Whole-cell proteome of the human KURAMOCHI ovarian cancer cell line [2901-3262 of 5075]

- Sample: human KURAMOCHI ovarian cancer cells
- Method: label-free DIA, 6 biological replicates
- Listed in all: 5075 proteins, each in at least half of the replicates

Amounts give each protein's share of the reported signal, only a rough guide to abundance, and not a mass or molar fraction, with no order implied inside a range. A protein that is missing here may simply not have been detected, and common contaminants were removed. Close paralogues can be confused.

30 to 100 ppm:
ABCB8 (Mitochondrial potassium channel ATP-binding subunit) [Q9NUT2]; ACYP2 (Acylphosphatase-2) [P14621]; ADAM17 (Disintegrin and metalloproteinase domain-containing protein 17) [P78536]; AFG2A (ATPase family gene 2 protein homolog A) [Q8NB90]; ARHGEF12 (Rho guanine nucleotide exchange factor 12) [Q9NZN5]; ARHGEF17 (Rho guanine nucleotide exchange factor 17) [Q96PE2]; ARRB2 (Beta-arrestin-2) [P32121]; ASPSCR1 (Tether containing UBX domain for GLUT4) [Q9BZE9]; ATP5PF (ATP synthase peripheral stalk subunit F6, mitochondrial) [P18859]; ATP6V1G1 (V-type proton ATPase subunit G 1) [O75348]; ATXN7L3B (Ataxin-7-like protein 3B) [Q96GX2]; BAZ1A (Bromodomain adjacent to zinc finger domain protein 1A) [Q9NRL2]; BNIP1 (Vesicle transport protein SEC20) [Q12981]; CBL (E3 ubiquitin-protein ligase CBL) [P22681]; CCDC93 (Coiled-coil domain-containing protein 93) [Q567U6]; CDH2 (Cadherin-2) [P19022]; CLN5 (Bis(monoacylglycero)phosphate synthase CLN5) [O75503]; COA3 (Cytochrome c oxidase assembly factor 3 homolog, mitochondrial) [Q9Y2R0]; COX6B1 (Cytochrome c oxidase subunit 6B1) [P14854]; CPSF3 (Cleavage and polyadenylation specificity factor subunit 3) [Q9UKF6]; CYBRD1 (Plasma membrane ascorbate-dependent reductase CYBRD1) [Q53TN4]; DCUN1D1 (DCN1-like protein 1) [Q96GG9]; DDRGK1 (DDRGK domain-containing protein 1) [Q96HY6].
DNAAF5 (Dynein axonemal assembly factor 5) [Q86Y56]; DNAJC7 (DnaJ homolog subfamily C member 7) [Q99615]; DR1 (Protein Dr1) [Q01658]; EFHD1 (EF-hand domain-containing protein D1) [Q9BUP0]; EFL1 (Elongation factor-like GTPase 1) [Q7Z2Z2]; ELP3 (Elongator complex protein 3) [Q9H9T3]; EPB41L5 (Band 4.1-like protein 5) [Q9HCM4]; ERGIC3 (Endoplasmic reticulum-Golgi intermediate compartment protein 3) [Q9Y282]; EXOSC2 (Exosome complex component RRP4) [Q13868]; FOXRED1 (FAD-dependent oxidoreductase domain-containing protein 1) [Q96CU9]; FRYL (Protein furry homolog-like) [O94915]; G3BP2 (Ras GTPase-activating protein-binding protein 2) [Q9UN86]; GBP5 (Guanylate-binding protein 5) [Q96PP8]; GIT1 (ARF GTPase-activating protein GIT1) [Q9Y2X7]; GOLPH3 (Golgi phosphoprotein 3) [Q9H4A6]; GSPT2 (Eukaryotic peptide chain release factor GTP-binding subunit ERF3B) [Q8IYD1]; GTPBP1 (GTP-binding protein 1) [O00178]; H6PD (GDH/6PGL endoplasmic bifunctional protein) [O95479]; HDHD2 (Haloacid dehalogenase-like hydrolase domain-containing protein 2) [Q9H0R4]; HLA-C (HLA class I histocompatibility antigen, C alpha chain) [P10321]; HMGA2 (High mobility group protein HMGI-C) [P52926]; HNRNPLL (Heterogeneous nuclear ribonucleoprotein L-like) [Q8WVV9]; HS1BP3 (HCLS1-binding protein 3) [Q53T59].
IBA57 (Iron-sulfur cluster assembly factor IBA57, mitochondrial) [Q5T440]; INTS1 (Integrator complex subunit 1) [Q8N201]; IRF2BP2 (Interferon regulatory factor 2-binding protein 2) [Q7Z5L9]; KIF2C (Kinesin-like protein KIF2C) [Q99661]; KLHL14 (Kelch-like protein 14) [Q9P2G3]; LIMCH1 (LIM and calponin homology domains-containing protein 1) [Q9UPQ0]; LRBA (Lipopolysaccharide-responsive and beige-like anchor protein) [P50851]; LRRC8A (Volume-regulated anion channel subunit LRRC8A) [Q8IWT6]; LRRFIP1 (Leucine-rich repeat flightless-interacting protein 1) [Q32MZ4]; LSR (Lipolysis-stimulated lipoprotein receptor) [Q86X29]; MAPRE3 (Microtubule-associated protein RP/EB family member 3) [Q9UPY8]; MCRIP1 (Mapk-regulated corepressor-interacting protein 1) [C9JLW8]; MEIS1 (Homeobox protein Meis1) [O00470]; MEPCE (7SK snRNA methylphosphate capping enzyme) [Q7L2J0]; METTL1 (tRNA (guanine-N(7)-)-methyltransferase) [Q9UBP6]; MID1 (E3 ubiquitin-protein ligase Midline-1) [O15344]; MRPL20 (Large ribosomal subunit protein bL20m) [Q9BYC9]; MRPS25 (Small ribosomal subunit protein mS25) [P82663]; NACC1 (Nucleus accumbens-associated protein 1) [Q96RE7]; NCALD (Neurocalcin-delta) [P61601]; NDUFA11 (NADH dehydrogenase [ubiquinone] 1 alpha subcomplex subunit 11) [Q86Y39]; NDUFA5 (NADH dehydrogenase [ubiquinone] 1 alpha subcomplex subunit 5) [Q16718]; NELFB (Negative elongation factor B) [Q8WX92].
NME7 (Nucleoside diphosphate kinase homolog 7) [Q9Y5B8]; NOLC1 (Nucleolar and coiled-body phosphoprotein 1) [Q14978]; NT5C (5'(3')-deoxyribonucleotidase, cytosolic type) [Q8TCD5]; NUB1 (NEDD8 ultimate buster 1) [Q9Y5A7]; NUDT9 (ADP-ribose pyrophosphatase, mitochondrial) [Q9BW91]; NUP50 (Nuclear pore complex protein Nup50) [Q9UKX7]; ORMDL3 (ORM1-like protein 3) [Q8N138]; PADI2 (Protein-arginine deiminase type-2) [Q9Y2J8]; PAK1IP1 (p21-activated protein kinase-interacting protein 1) [Q9NWT1]; PALMD (Palmdelphin) [Q9NP74]; PAM16 (Mitochondrial import inner membrane translocase subunit TIM16) [Q9Y3D7]; PAXX (Protein PAXX) [Q9BUH6]; PCCA (Propionyl-CoA carboxylase alpha chain, mitochondrial) [P05165]; PCID2 (PCI domain-containing protein 2) [Q5JVF3]; PFKFB2 (6-phosphofructo-2-kinase/fructose-2,6-bisphosphatase 2) [O60825]; PGM5 (Phosphoglucomutase-like protein 5) [Q15124]; PIH1D1 (PIH1 domain-containing protein 1) [Q9NWS0]; PLEKHG2 (Pleckstrin homology domain-containing family G member 2) [Q9H7P9]; POGLUT1 (Protein O-glucosyltransferase 1) [Q8NBL1]; POLR1B (DNA-directed RNA polymerase I subunit RPA2) [Q9H9Y6]; PPIE (Peptidyl-prolyl cis-trans isomerase E) [Q9UNP9]; PRPF4 (U4/U6 small nuclear ribonucleoprotein Prp4) [O43172]; PSAP (Prosaposin) [P07602].
PTPRA (Receptor-type tyrosine-protein phosphatase alpha) [P18433]; PXN (Paxillin) [P49023]; RARS2 (Probable arginine--tRNA ligase, mitochondrial) [Q5T160]; RBM17 (Splicing factor 45) [Q96I25]; RBM34 (RNA-binding protein 34) [P42696]; RNF214 (RING finger protein 214) [Q8ND24]; ROCK1 (Rho-associated protein kinase 1) [Q13464]; RPRD2 (Regulation of nuclear pre-mRNA domain-containing protein 2) [Q5VT52]; SARDH (Sarcosine dehydrogenase, mitochondrial) [Q9UL12]; SKIC8 (Superkiller complex protein 8) [Q9GZS3]; SLC7A1 (High affinity cationic amino acid transporter 1) [P30825]; SLTM (SAFB-like transcription modulator) [Q9NWH9]; SMAP2 (Stromal membrane-associated protein 2) [Q8WU79]; SMARCA1 (SWI/SNF-related matrix-associated actin-dependent regulator of chromatin subfamily A member 1) [P28370]; SPAG9 (C-Jun-amino-terminal kinase-interacting protein 4) [O60271]; SPINT2 (Kunitz-type protease inhibitor 2) [O43291]; SRC (Proto-oncogene tyrosine-protein kinase Src) [P12931]; SRPK1 (SRSF protein kinase 1) [Q96SB4]; SRRM1 (Serine/arginine repetitive matrix protein 1) [Q8IYB3]; STK26 (Serine/threonine-protein kinase 26) [Q9P289]; STON2 (Stonin-2) [Q8WXE9]; STXBP2 (Syntaxin-binding protein 2) [Q15833]; SUPT6H (Transcription elongation factor SPT6) [Q7KZ85].
SUPV3L1 (ATP-dependent RNA helicase SUPV3L1, mitochondrial) [Q8IYB8]; SYNJ2BP (Synaptojanin-2-binding protein) [P57105]; TANC1 (Protein TANC1) [Q9C0D5]; TFB2M (Dimethyladenosine transferase 2, mitochondrial) [Q9H5Q4]; THG1L (Probable tRNA(His) guanylyltransferase) [Q9NWX6]; THOC6 (THO complex subunit 6) [Q86W42]; TJP2 (Tight junction protein 2) [Q9UDY2]; TLN2 (Talin-2) [Q9Y4G6]; TMX2 (Thioredoxin-related transmembrane protein 2) [Q9Y320]; TSR1 (Pre-rRNA-processing protein TSR1 homolog) [Q2NL82]; TUBB3 (Tubulin beta-3 chain) [Q13509]; USE1 (Vesicle transport protein USE1) [Q9NZ43]; USP8 (Ubiquitin carboxyl-terminal hydrolase 8) [P40818]; UTP4 (U3 small nucleolar RNA-associated protein 4 homolog) [Q969X6]; VPS11 (Vacuolar protein sorting-associated protein 11 homolog) [Q9H270]; WDR91 (WD repeat-containing protein 91) [A4D1P6]; ZC3H14 (Zinc finger CCCH domain-containing protein 14) [Q6PJT7]; ZDHHC5 (Palmitoyltransferase ZDHHC5) [Q9C0B5]; ZNF384 (Zinc finger protein 384) [Q8TF68]; ZPR1 (Zinc finger protein ZPR1) [O75312]; ZW10 (Centromere/kinetochore protein zw10 homolog) [O43264].

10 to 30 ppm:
AAMP (Angio-associated migratory cell protein) [Q13685]; ABCF3 (ATP-binding cassette sub-family F member 3) [Q9NUQ8]; ABHD12 (Lysophosphatidylserine lipase ABHD12) [Q8N2K0]; ACACA (Acetyl-CoA carboxylase 1) [Q13085]; ACAP2 (Arf-GAP with coiled-coil, ANK repeat and PH domain-containing protein 2) [Q15057]; AFAP1 (Actin filament-associated protein 1) [Q8N556]; AKAP13 (A-kinase anchor protein 13) [Q12802]; ALAD (Delta-aminolevulinic acid dehydratase) [P13716]; AP1S2 (AP-1 complex subunit sigma-2) [P56377]; AP3S1 (AP-3 complex subunit sigma-1) [Q92572]; AQR (RNA helicase aquarius) [O60306]; ARGLU1 (Arginine and glutamate-rich protein 1) [Q9NWB6]; ARL6IP4 (ADP-ribosylation factor-like protein 6-interacting protein 4) [Q66PJ3]; ARL6IP6 (ADP-ribosylation factor-like protein 6-interacting protein 6) [Q8N6S5]; ASCC2 (Activating signal cointegrator 1 complex subunit 2) [Q9H1I8]; ASCC3 (Activating signal cointegrator 1 complex subunit 3) [Q8N3C0]; ATG2B (Autophagy-related protein 2 homolog B) [Q96BY7]; ATP13A1 (Endoplasmic reticulum transmembrane helix translocase) [Q9HD20]; BAD (Bcl2-associated agonist of cell death) [Q92934]; BAG3 (BAG family molecular chaperone regulator 3) [O95817]; BIRC2 (Baculoviral IAP repeat-containing protein 2) [Q13490]; BMP7 (Bone morphogenetic protein 7) [P18075].
BMS1 (Ribosome biogenesis protein BMS1 homolog) [Q14692]; BSCL2 (Seipin) [Q96G97]; CCDC186 (Coiled-coil domain-containing protein 186) [Q7Z3E2]; CCDC43 (Coiled-coil domain-containing protein 43) [Q96MW1]; CCNY (Cyclin-Y) [Q8ND76]; CDK7 (Cyclin-dependent kinase 7) [P50613]; CEP43 (Centrosomal protein 43) [O95684]; CERS2 (Ceramide synthase 2) [Q96G23]; CFDP1 (Craniofacial development protein 1) [Q9UEE9]; CGGBP1 (CGG triplet repeat-binding protein 1) [Q9UFW8]; COA7 (Cytochrome c oxidase assembly factor 7) [Q96BR5]; COQ8A (Atypical kinase COQ8A, mitochondrial) [Q8NI60]; CRAT (Carnitine O-acetyltransferase) [P43155]; CTSC (Dipeptidyl peptidase 1) [P53634]; CUL4A (Cullin-4A) [Q13619]; CUL4B (Cullin-4B) [Q13620]; CXADR (Coxsackievirus and adenovirus receptor) [P78310]; CYB5A (Cytochrome b5) [P00167]; DCTN5 (Dynactin subunit 5) [Q9BTE1]; DDX56 (Probable ATP-dependent RNA helicase DDX56) [Q9NY93]; DENND2A (DENN domain-containing protein 2A) [Q9ULE3]; DERL2 (Derlin-2) [Q9GZP9].
DHX8 (ATP-dependent RNA helicase DHX8) [Q14562]; DIP2B (Disco-interacting protein 2 homolog B) [Q9P265]; DNAAF10 (Dynein axonemal assembly factor 10) [Q96MX6]; DSG2 (Desmoglein-2) [Q14126]; DST (Dystonin) [Q03001]; DUSP12 (Dual specificity protein phosphatase 12) [Q9UNI6]; EEFSEC (Selenocysteine-specific elongation factor) [P57772]; ELMOD2 (ELMO domain-containing protein 2) [Q8IZ81]; EMG1 (Ribosomal RNA small subunit methyltransferase NEP1) [Q92979]; ENY2 (Transcription and mRNA export factor ENY2) [Q9NPA8]; EPDR1 (Mammalian ependymin-related protein 1) [Q9UM22]; EPN1 (Epsin-1) [Q9Y6I3]; EXOC2 (Exocyst complex component 2) [Q96KP1]; EXOC3 (Exocyst complex component 3) [O60645]; FAM83H (Protein FAM83H) [Q6ZRV2]; FBXL18 (F-box/LRR-repeat protein 18) [Q96ME1]; FKBP11 (Peptidyl-prolyl cis-trans isomerase FKBP11) [Q9NYL4]; FLYWCH2 (FLYWCH family member 2) [Q96CP2]; FNBP1 (Formin-binding protein 1) [Q96RU3]; FNTA (Protein farnesyltransferase/geranylgeranyltransferase type-1 subunit alpha) [P49354]; FOCAD (Focadhesin) [Q5VW36]; FOXK1 (Forkhead box protein K1) [P85037].
FYTTD1 (UAP56-interacting factor) [Q96QD9]; GAK (Cyclin-G-associated kinase) [O14976]; GCC1 (GRIP and coiled-coil domain-containing protein 1) [Q96CN9]; GCLC (Glutamate--cysteine ligase catalytic subunit) [P48506]; GEMIN5 (Gem-associated protein 5) [Q8TEQ6]; GGCX (Vitamin K-dependent gamma-carboxylase) [P38435]; GLDC (Glycine dehydrogenase (decarboxylating), mitochondrial) [P23378]; GLMN (Glomulin) [Q92990]; GNL2 (Nucleolar GTP-binding protein 2) [Q13823]; GNL3L (Guanine nucleotide-binding protein-like 3-like protein) [Q9NVN8]; GOLM2 (Protein GOLM2) [Q6P4E1]; GOSR1 (Golgi SNAP receptor complex member 1) [O95249]; GTF3C2 (General transcription factor 3C polypeptide 2) [Q8WUA4]; GTF3C5 (General transcription factor 3C polypeptide 5) [Q9Y5Q8]; HDAC2 (Histone deacetylase 2) [Q92769]; HDHD3 (Haloacid dehalogenase-like hydrolase domain-containing protein 3) [Q9BSH5]; HIGD1A (HIG1 domain family member 1A, mitochondrial) [Q9Y241]; HMGN1 (Non-histone chromosomal protein HMG-14) [P05114]; HSF1 (Heat shock factor protein 1) [Q00613]; IGSF8 (Immunoglobulin superfamily member 8) [Q969P0]; IK (Protein Red) [Q13123]; IMP3 (U3 small nucleolar ribonucleoprotein protein IMP3) [Q9NV31].
IPO8 (Importin-8) [O15397]; ISY1 (Pre-mRNA-splicing factor ISY1 homolog) [Q9ULR0]; ITCH (E3 ubiquitin-protein ligase Itchy homolog) [Q96J02]; JAGN1 (Protein jagunal homolog 1) [Q8N5M9]; KANK2 (KN motif and ankyrin repeat domain-containing protein 2) [Q63ZY3]; KDM2A (Lysine-specific demethylase 2A) [Q9Y2K7]; LAMTOR2 (Ragulator complex protein LAMTOR2) [Q9Y2Q5]; LCLAT1 (Lysocardiolipin acyltransferase 1) [Q6UWP7]; LGALS3 (Galectin-3) [P17931]; LRRC57 (Leucine-rich repeat-containing protein 57) [Q8N9N7]; LSG1 (Large subunit GTPase 1 homolog) [Q9H089]; LYRM4 (LYR motif-containing protein 4) [Q9HD34]; MALT1 (Mucosa-associated lymphoid tissue lymphoma translocation protein 1) [Q9UDY8]; MAP1S (Microtubule-associated protein 1S) [Q66K74]; MAP3K4 (Mitogen-activated protein kinase kinase kinase 4) [Q9Y6R4]; MAPKAPK2/MAPKAPK3 (MAP kinase-activated protein kinase 2) [P49137]; MECR (Enoyl-[acyl-carrier-protein] reductase, mitochondrial) [Q9BV79]; MED14 (Mediator of RNA polymerase II transcription subunit 14) [O60244]; MEOX2 (Homeobox protein MOX-2) [P50222]; MEST (Mesoderm-specific transcript homolog protein) [Q5EB52]; MGME1 (Mitochondrial genome maintenance exonuclease 1) [Q9BQP7]; MIA2 (Melanoma inhibitory activity protein 2) [Q96PC5].
MIA3 (Transport and Golgi organization protein 1 homolog) [Q5JRA6]; MISP (Mitotic interactor and substrate of PLK1) [Q8IVT2]; MMUT (Methylmalonyl-CoA mutase, mitochondrial) [P22033]; MOCS3 (Adenylyltransferase and sulfurtransferase MOCS3) [O95396]; MORF4L1 (Mortality factor 4-like protein 1) [Q9UBU8]; MRI1 (Methylthioribose-1-phosphate isomerase) [Q9BV20]; MRPS34 (Small ribosomal subunit protein mS34) [P82930]; MSI2 (RNA-binding protein Musashi homolog 2) [Q96DH6]; MSRB2 (Methionine-R-sulfoxide reductase B2, mitochondrial) [Q9Y3D2]; MTA1 (Metastasis-associated protein MTA1) [Q13330]; MTFP1 (Mitochondrial fission process protein 1) [Q9UDX5]; MTIF2 (Translation initiation factor IF-2, mitochondrial) [P46199]; MTM1 (Myotubularin) [Q13496]; MTMR12 (Myotubularin-related protein 12) [Q9C0I1]; NAA10 (N-alpha-acetyltransferase 10) [P41227]; NCEH1 (Neutral cholesterol ester hydrolase 1) [Q6PIU2]; NDUFA12 (NADH dehydrogenase [ubiquinone] 1 alpha subcomplex subunit 12) [Q9UI09]; NDUFAF3 (NADH dehydrogenase [ubiquinone] 1 alpha subcomplex assembly factor 3) [Q9BU61]; NEK9 (Serine/threonine-protein kinase Nek9) [Q8TD19]; NELFA (Negative elongation factor A) [Q9H3P2]; NMD3 (60S ribosomal export protein NMD3) [Q96D46]; NOB1 (RNA-binding protein NOB1) [Q9ULX3].
NRBP1 (Nuclear receptor-binding protein) [Q9UHY1]; NUCB1 (Nucleobindin-1) [Q02818]; NUMB (Protein numb homolog) [P49757]; NUP43 (Nucleoporin Nup43) [Q8NFH3]; OCIAD2 (OCIA domain-containing protein 2) [Q56VL3]; OPTN (Optineurin) [Q96CV9]; OSBPL10 (Oxysterol-binding protein-related protein 10) [Q9BXB5]; OTUD6B (Deubiquitinase OTUD6B) [Q8N6M0]; OVCA2 (Esterase OVCA2) [Q8WZ82]; OXA1L (Mitochondrial inner membrane protein OXA1L) [Q15070]; PAPSS2 (Bifunctional 3'-phosphoadenosine 5'-phosphosulfate synthase 2) [O95340]; PARN (Poly(A)-specific ribonuclease PARN) [O95453]; PARP9 (Protein mono-ADP-ribosyltransferase PARP9) [Q8IXQ6]; PDCL (Phosducin-like protein) [Q13371]; PEX11B (Peroxisomal membrane protein 11B) [O96011]; PHC2 (Polyhomeotic-like protein 2) [Q8IXK0]; PIEZO1 (Piezo-type mechanosensitive ion channel component 1) [Q92508]; PIR (Pirin) [O00625]; PLEKHF2 (Pleckstrin homology domain-containing family F member 2) [Q9H8W4]; POLR2G (DNA-directed RNA polymerase II subunit RPB7) [P62487]; POLR2J (DNA-directed RNA polymerase II subunit RPB11-a) [P52435]; POLR3C (DNA-directed RNA polymerase III subunit RPC3) [Q9BUI4].
POP4 (Ribonuclease P protein subunit p29) [O95707]; PRKAA2/PRKAA1 (5'-AMP-activated protein kinase catalytic subunit alpha-2) [P54646]; PRKCD (Protein kinase C delta type) [Q05655]; PRKD2 (Serine/threonine-protein kinase D2) [Q9BZL6]; PRPS1 (Ribose-phosphate pyrophosphokinase 1) [P60891]; PTPRS (Receptor-type tyrosine-protein phosphatase S) [Q13332]; RAB19 (Ras-related protein Rab-19) [A4D1S5]; RAF1 (RAF proto-oncogene serine/threonine-protein kinase) [P04049]; RBM15 (RNA-binding protein 15) [Q96T37]; RBM27 (RNA-binding protein 27) [Q9P2N5]; RBM28 (RNA-binding protein 28) [Q9NW13]; RCL1 (RNA 3'-terminal phosphate cyclase-like protein) [Q9Y2P8]; RCOR3/RCOR1 (REST corepressor 3) [Q9P2K3]; RDH10 (Retinol dehydrogenase 10) [Q8IZV5]; RNF40 (E3 ubiquitin-protein ligase BRE1B) [O75150]; ROMO1 (Reactive oxygen species modulator 1) [P60602]; RPP38 (Ribonuclease P protein subunit p38) [P78345]; RRP15 (RRP15-like protein) [Q9Y3B9]; RWDD4 (RWD domain-containing protein 4) [Q6NW29]; RXRB (Retinoic acid receptor RXR-beta) [P28702]; S100A6 (Protein S100-A6) [P06703]; SAP30BP (SAP30-binding protein) [Q9UHR5].
SF3B5 (Splicing factor 3B subunit 5) [Q9BWJ5]; SHOC2 (Leucine-rich repeat protein SHOC-2) [Q9UQ13]; SKIC2 (Superkiller complex protein 2) [Q15477]; SLAIN2 (SLAIN motif-containing protein 2) [Q9P270]; SLBP (Histone RNA hairpin-binding protein) [Q14493]; SLC39A10 (Zinc transporter ZIP10) [Q9ULF5]; SNAPIN (SNARE-associated protein Snapin) [O95295]; SORT1 (Sortilin) [Q99523]; SP100 (Nuclear autoantigen Sp-100) [P23497]; SPECC1L (Cytospin-A) [Q69YQ0]; SPIN1 (Spindlin-1) [Q9Y657]; SPNS1 (Protein spinster homolog 1) [Q9H2V7]; SPTLC2 (Serine palmitoyltransferase 2) [O15270]; SRR (Serine racemase) [Q9GZT4]; STAM (Signal transducing adapter molecule 1) [Q92783]; STING1 (Stimulator of interferon genes protein) [Q86WV6]; STRN (Striatin) [O43815]; SUGP2 (SURP and G-patch domain-containing protein 2) [Q8IX01]; SZRD1 (SUZ RNA-binding domain-containing) [Q7Z422]; TAB1 (TGF-beta-activated kinase 1 and MAP3K7-binding protein 1) [Q15750]; TBC1D23 (TBC1 domain family member 23) [Q9NUY8]; TCIRG1 (V-type proton ATPase 116 kDa subunit a 3) [Q13488].
THOC1 (THO complex subunit 1) [Q96FV9]; TKFC (Triokinase/FMN cyclase) [Q3LXA3]; TMEM165 (Putative divalent cation/proton antiporter TMEM165) [Q9HC07]; TMEM214 (Transmembrane protein 214) [Q6NUQ4]; TP53RK (EKC/KEOPS complex subunit TP53RK) [Q96S44]; TRIP10 (Cdc42-interacting protein 4) [Q15642]; TRIR (Telomerase RNA component interacting RNase) [Q9BQ61]; TTC4 (Tetratricopeptide repeat protein 4) [O95801]; TTI1 (TELO2-interacting protein 1 homolog) [O43156]; U2AF1 (Splicing factor U2AF 35 kDa subunit) [Q01081]; UBE2G2 (Ubiquitin-conjugating enzyme E2 G2) [P60604]; UBE2S (Ubiquitin-conjugating enzyme E2 S) [Q16763]; UBL4A (Ubiquitin-like protein 4A) [P11441]; UBQLN1 (Ubiquilin-1) [Q9UMX0]; UFSP2 (Ufm1-specific protease 2) [Q9NUQ7]; UTP6 (U3 small nucleolar RNA-associated protein 6 homolog) [Q9NYH9]; VCPIP1 (Deubiquitinating protein VCPIP1) [Q96JH7]; WBP11 (WW domain-binding protein 11) [Q9Y2W2]; WDR3 (WD repeat-containing protein 3) [Q9UNX4]; WDR33 (pre-mRNA 3' end processing protein WDR33) [Q9C0J8]; WDR45 (WD repeat domain phosphoinositide-interacting protein 4) [Q9Y484]; WDR6 (tRNA (34-2'-O)-methyltransferase regulator WDR6) [Q9NNW5].
WDR75 (WD repeat-containing protein 75) [Q8IWA0]; WDR82 (WD repeat-containing protein 82) [Q6UXN9]; WNK1 (Serine/threonine-protein kinase WNK1) [Q9H4A3]; XPR1 (Solute carrier family 53 member 1) [Q9UBH6]; YLPM1 (YLP motif-containing protein 1) [P49750]; ZMPSTE24 (CAAX prenyl protease 1 homolog) [O75844].